# PF3D7_1465100 (Conserved oligomeric Golgi complex subunit 6, putative) in Plasmodium falciparum

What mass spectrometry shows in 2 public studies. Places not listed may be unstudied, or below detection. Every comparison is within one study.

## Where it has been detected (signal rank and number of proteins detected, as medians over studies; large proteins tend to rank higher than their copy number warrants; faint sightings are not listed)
gametocytes; #1900 of 4300 (1 study)
cultured cells; #2400 of 4100 (1 study)

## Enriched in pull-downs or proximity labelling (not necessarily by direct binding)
streptavidin pull-downs from schizont-stage Plasmodium falciparum NF54 parasites cultured in human erythrocytes | PfSAMS-GFP-BirA pull-down vs wild-type NF54 control pull-down | quantified only in PfSAMS BioID (n=3)